== Imidazolonepropionate hydrolase (XELAEV_18023965mg) in Xenopus laevis ==

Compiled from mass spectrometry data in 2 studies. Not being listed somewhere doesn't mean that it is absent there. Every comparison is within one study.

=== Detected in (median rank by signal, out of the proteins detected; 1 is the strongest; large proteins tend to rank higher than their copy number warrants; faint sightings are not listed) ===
  oocytes | #400 of 5100 (1 study)
  D11 blastomere | #290 of 430 (1 study)

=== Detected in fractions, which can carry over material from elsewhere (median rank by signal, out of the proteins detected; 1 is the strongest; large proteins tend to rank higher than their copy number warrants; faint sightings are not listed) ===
  D11 blastomere, aspirated subcellular portion | #310 of 1200 (1 study)